## Sus scrofa Reticulocalbin-1 (RCN1)

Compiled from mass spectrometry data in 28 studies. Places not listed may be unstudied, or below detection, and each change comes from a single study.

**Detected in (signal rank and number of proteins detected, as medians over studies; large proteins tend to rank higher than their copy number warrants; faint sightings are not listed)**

  endometrium	#140 of 5100 (1 study)
  anterior pituitary cells	#380 of 6400 (1 study)
  fermented sausage (Sus scrofa with Lactococcus lactis)	#340 of 1900 (1 study)
  small intestine submucosa	#290 of 1300 (1 study)
  articular cartilage	#210 of 520 (1 study)
  jejunum (Sus scrofa domesticus with Porcine epidemic diarrhea virus)	#330 of 1300 (1 study)
  ileum	#540 of 3300 (1 study)
  jejunum	#400 of 1300 (1 study)
  skeletal muscle	#350 of 780 (1 study)
  lung	#690 of 2800 (2 studies, 340 to 1000)
  granulosa cells	#820 of 3700 (2 studies, 270 to 1400)
  longissimus dorsi muscle	#1000 of 5100 (1 study)
  pancreatic ductal organoids	#1300 of 8300 (1 study)
  lung lower lobe	#870 of 3200 (1 study)
  artery	#730 of 2100 (1 study)
  vocal fold	#640 of 1600 (1 study)
  breast	#750 of 2200 (1 study)
  liver	#990 of 3700 (2 studies, 940 to 1000)
  left atrium	#1200 of 5200 (1 study)
  right atrium	#1200 of 5200 (1 study)
  distal colon	#990 of 3200 (1 study)
  lung upper lobe	#970 of 2900 (1 study)
  airway leukocytes	#980 of 2400 (1 study)
  lung	#1300 of 4200 (2 studies, 1300 to 1400)
  left ventricle	#1500 of 5000 (1 study)
  jejunum	#1300 of 3500 (1 study)
  right ventricle	#1600 of 5000 (1 study)
  heart left ventricle	#1400 of 3500 (1 study)
  caudate nucleus	#1800 of 5100 (1 study)
  pancreas	#2100 of 6500 (2 studies, 1900 to 2300)
  cecum	#1700 of 3500 (1 study)
  duodenum	#1700 of 3500 (1 study)

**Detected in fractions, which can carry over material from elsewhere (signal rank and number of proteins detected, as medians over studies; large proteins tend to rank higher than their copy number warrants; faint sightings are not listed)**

  small intestine, extracellular matrix	#180 of 700 (1 study)
  seminal plasma, extracellular vesicles	#260 of 970 (1 study)
  artery, decellularized extracellular matrix	#660 of 2400 (1 study)

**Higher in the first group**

  Duchenne muscular dystrophy model (DMD exon 52 deletion) vs wild type, in skeletal muscle (tibialis cranialis) of 3.5-month-old pigs: 2.3-fold (n=3)

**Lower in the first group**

  6 months vs 0 months old, large-body Lijiang pigs, in longissimus dorsi muscle of large-body Lijiang pigs: 2.3-fold (n=3)
  6 months vs 0 months old, small-body Lijiang pigs, in longissimus dorsi muscle of small-body Lijiang pigs: 2.1-fold (n=3)